Staphylococcus aureus SAOUHSC_02866 – SSD domain-containing protein

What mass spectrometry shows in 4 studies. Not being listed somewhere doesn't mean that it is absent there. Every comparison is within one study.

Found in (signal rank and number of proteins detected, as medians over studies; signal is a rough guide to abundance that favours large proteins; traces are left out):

- cultured cells; #870 of 1600 (2 studies, 820 to 920)

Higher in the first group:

- 3.13 µM I16 vs DMSO, exponential phase, in Staphylococcus aureus NCTC 8325 cultures in exponential growth phase: 2.2x (n=3)

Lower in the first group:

- monensin-resistant mutant 1 vs susceptible parent strain, in Staphylococcus aureus USA300 JE2 strains grown in Mueller-Hinton broth: 1.5x (n=2)